PF3D7_1409900 (Phosphatidate cytidylyltransferase), Plasmodium falciparum

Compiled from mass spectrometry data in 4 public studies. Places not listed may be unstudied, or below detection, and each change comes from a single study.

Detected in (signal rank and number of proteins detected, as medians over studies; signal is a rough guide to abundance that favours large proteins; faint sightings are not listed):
• gametocytes: #530 of 4300 (1 study)
• cultured cells: #1600 of 3800 (2 studies, 1500 to 1600)
• asexual blood stage (Plasmodium falciparum with Homo sapiens): #2200 of 5900 (1 study)

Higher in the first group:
• Plasmodium falciparum parasites in cultured human red blood cells, whole cell lysate | GID2 knockout vs wild type | 1.6-fold (n=5)

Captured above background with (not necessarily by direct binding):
• streptavidin pull-downs from Plasmodium falciparum 3D7 blood-stage parasites expressing 2xFKBP-PfVAP and FRB-miniTurbo | rapalog-induced miniTurbo recruitment to PfVAP vs no rapalog | 4.4-fold (n=3)